# Rab10 LD39986p, Drosophila melanogaster [O15971]

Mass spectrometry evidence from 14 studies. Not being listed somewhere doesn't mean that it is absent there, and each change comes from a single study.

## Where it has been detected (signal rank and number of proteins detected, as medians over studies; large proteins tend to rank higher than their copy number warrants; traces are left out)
- prepupa: no. 1000 of 6900 (1 study)
- head: no. 1500 of 5300 (3 studies, 940 to 1900)
- flight muscle: no. 1100 of 2200 (1 study)
- S2R+ cells: no. 1600 of 4200 (1 study)
- whole body: no. 1800 of 4900 (2 studies, 1600 to 2000)
- larva: no. 2000 of 5100 (2 studies, 490 to 3500)
- testis: no. 3000 of 5700 (1 study)

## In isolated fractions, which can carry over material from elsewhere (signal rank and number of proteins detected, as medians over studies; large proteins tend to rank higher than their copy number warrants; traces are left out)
- S2 cells, lipid droplets: no. 160 of 4100 (1 study)
- L2-4 cells, final pellet: no. 150 of 3300 (1 study)
- L2-4 cells, membranes: no. 170 of 3900 (1 study)
- L2-4 cells, soluble nuclear extract: no. 180 of 3800 (1 study)
- L2-4 cells, chromatin: no. 240 of 3400 (1 study)
- L2-4 cells, cytoplasm: no. 240 of 3300 (1 study)

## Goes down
- dissected guts of adult male Drosophila melanogaster; P. entomophila infection (6 h) vs uninfected: 1.6-fold (n=5)
- dissected guts of adult male Drosophila melanogaster; P. entomophila infection (16 h) vs uninfected: 1.9-fold (n=5)
- dissected guts of adult female Drosophila melanogaster; P. entomophila infection (16 h) vs uninfected: 1.9-fold (n=5)

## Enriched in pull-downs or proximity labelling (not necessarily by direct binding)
- NeutrAvidin pull-downs of biotinylated proteins from fat body of Drosophila melanogaster larvae 6 h after wing imaginal disc ablation; ER BirA*G3-ER vs cytosolic V5-TurboID labeling: 2.6-fold (n=3)

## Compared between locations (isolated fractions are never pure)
- Drosophila melanogaster; jump muscle vs flight muscle: 1.7-fold lower (n=2)